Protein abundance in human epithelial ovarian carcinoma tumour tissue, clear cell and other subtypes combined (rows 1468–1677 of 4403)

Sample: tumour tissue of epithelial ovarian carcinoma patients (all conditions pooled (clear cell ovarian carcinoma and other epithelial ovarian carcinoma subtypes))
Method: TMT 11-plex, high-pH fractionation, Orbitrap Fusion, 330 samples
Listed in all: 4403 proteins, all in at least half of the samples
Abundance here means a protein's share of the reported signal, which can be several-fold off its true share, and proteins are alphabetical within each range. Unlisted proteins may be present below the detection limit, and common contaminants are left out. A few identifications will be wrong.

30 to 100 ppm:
ABCE1 [P61221]
ACAD9 [Q9H845]
ACADS [P16219]
ACADSB [P45954]
ACY1 [Q03154]
ADSL [P30566]
AFM [P43652]
AFP [P02771]
AIMP2 [Q13155]
ALDH16A1 [Q8IZ83]
ALDH3A2 [P51648]
AP1M2 [Q9Y6Q5]
AP3D1 [O14617]
ARPC1A [Q92747]
ASRGL1 [Q7L266]
ATP1B3 [P54709]
ATP5F1D [P30049]
ATP5MG [O75964]
ATP6V1G1 [O75348]
ATP6V1H [Q9UI12]
B4GALT1 [P15291]
BAX [Q07812]
BCAT1 [P54687]
BDH2 [Q9BUT1]
C1QBP [Q07021]
CAPRIN1 [Q14444]
CASK [O14936]
CBX5 [P45973]
CCDC124 [Q96CT7]
CD14 [P08571]
CD47 [Q08722]
CHMP4B [Q9H444]
CLUH [O75153]
CMAS [Q8NFW8]
CNBP [P62633]
CNPY2 [Q9Y2B0]
COASY [Q13057]
CORO7 [P57737]
COX6C [P09669]
CPD [O75976]
CPVL [Q9H3G5]
CSNK2A1 [P68400]
CUL3 [Q13618]
CYC1 [P08574]
DARS2 [Q6PI48]
DBN1 [Q16643]
DBT [P11182]
DDT [P30046]
DDX27 [Q96GQ7]
DNAJA2 [O60884]
DNAJA3 [Q96EY1]
DNAJC13 [O75165]
DNAJC3 [Q13217]
DNPEP [Q9ULA0]
DPM1 [O60762]
DSC2 [Q02487]
DYNC1I2 [Q13409]
DYNC1LI2 [O43237]
EBNA1BP2 [Q99848]
EDC4 [Q6P2E9]
EDF1 [O60869]
EFEMP2 [O95967]
EIF2AK2 [P19525]
EIF3J [O75822]
ELANE [P08246]
ENAH [Q8N8S7]
EPHA2 [P29317]
EPS8L1 [Q8TE68]
F12 [P00748]
F9 [P00740]
FABP3 [P05413]
FAM98B [Q52LJ0]
FDPS [P14324]
FHOD1 [Q9Y613]
FMR1 [Q06787]
FTSJ3 [Q8IY81]
FXR1 [P51114]
G3BP1 [Q13283]
GALM [Q96C23]
GLRX3 [O76003]
GMDS [O60547]
GMPPB [Q9Y5P6]
GNAQ [P50148]
GORASP2 [Q9H8Y8]
GYG1 [P46976]
HAVCR1 [Q96D42]
HCLS1 [P14317]
HGD [Q93099]
HPRT1 [P00492]
HSD17B12 [Q53GQ0]
ICAM1 [P05362]
IGHV3-74 [A0A0B4J1X5]
IGKV3-20 [P01619]
IKBIP [Q70UQ0]
IL4I1 [Q96RQ9]
IPO4 [Q8TEX9]
KIF2A [O00139]
LAMP2 [P13473]
LMCD1 [Q9NZU5]
LTBP1 [Q14766]
LTBP4 [Q8N2S1]
LUC7L3 [O95232]
MAGT1 [Q9H0U3]
MAPK3 [P27361]
MAT2B [Q9NZL9]
MBOAT7 [Q96N66]
MCM2 [P49736]
MCM4 [P33991]
MCM7 [P33993]
MFAP2 [P55001]
MMP14 [P50281]
MMP9 [P14780]
MOB1B [Q7L9L4]
MYDGF [Q969H8]
MYO1B [O43795]
NAP1L1 [P55209]
NAP1L4 [Q99733]
NAPA [P54920]
NCCRP1 [Q6ZVX7]
NCLN [Q969V3]
NDUFA4 [O00483]
NDUFS2 [O75306]
NPLOC4 [Q8TAT6]
NSUN2 [Q08J23]
PCK2 [Q16822]
PGAM5 [Q96HS1]
PLD3 [Q8IV08]
PLXNB2 [O15031]
PMM2 [O15305]
PON1 [P27169]
PPA2 [Q9H2U2]
PPM1G [O15355]
PPP1R7 [Q15435]
PPP2CB [P62714]
PRKAA1 [Q13131]
PRKAG1 [P54619]
PRPF3 [O43395]
PRPF31 [Q8WWY3]
PSMB2 [P49721]
PSMD10 [O75832]
PSMD4 [P55036]
PTPA [Q15257]
PTPN11 [Q06124]
PTPN23 [Q9H3S7]
PTPN6 [P29350]
PURB [Q96QR8]
PYCR1 [P32322]
QNG1 [Q5T6V5]
QPRT [Q15274]
RAB8A [P61006]
RAC2 [P15153]
RALA [P11233]
RBBP7 [Q16576]
RCN2 [Q14257]
RMDN3 [Q96TC7]
ROCK2 [O75116]
RPL37A [P61513]
RPRD1B [Q9NQG5]
RPS21 [P63220]
RRP12 [Q5JTH9]
RTRAF [Q9Y224]
S100P [P25815]
SALL4 [Q9UJQ4]
SCFD1 [Q8WVM8]
SEC23B [Q15437]
SEC24D [O94855]
SEC61A1 [P61619]
SEC63 [Q9UGP8]
SF1 [Q15637]
SH3GLB1 [Q9Y371]
SHTN1 [A0MZ66]
SLC25A10 [Q9UBX3]
SLC25A11 [Q02978]
SLC25A15 [Q9Y619]
SLC25A22 [Q9H936]
SLFN5 [Q08AF3]
SMARCC2 [Q8TAQ2]
SNRPD1 [P62314]
SNRPE [P62304]
SPINT1 [O43278]
SRP54 [P61011]
SRSF9 [Q13242]
SSR4 [P51571]
STAU1 [O95793]
STXBP2 [Q15833]
SUGT1 [Q9Y2Z0]
TECR [Q9NZ01]
TIAL1 [Q01085]
TIMP1 [P01033]
TM9SF3 [Q9HD45]
TMA7 [Q9Y2S6]
TMED7 [Q9Y3B3]
TMOD3 [Q9NYL9]
TNFAIP2 [Q03169]
TOMM40 [O96008]
TP53BP1 [Q12888]
TRIOBP [Q9H2D6]
TSFM [P43897]
UBA6 [A0AVT1]
UBE2L3 [P68036]
UBXN4 [Q92575]
UFD1 [Q92890]
UMPS [P11172]
UQCRB [P14927]
VPS29 [Q9UBQ0]
VWA5A [O00534]
WDR11 [Q9BZH6]
YKT6 [O15498]
ZMPSTE24 [O75844]
ZNF185 [O15231]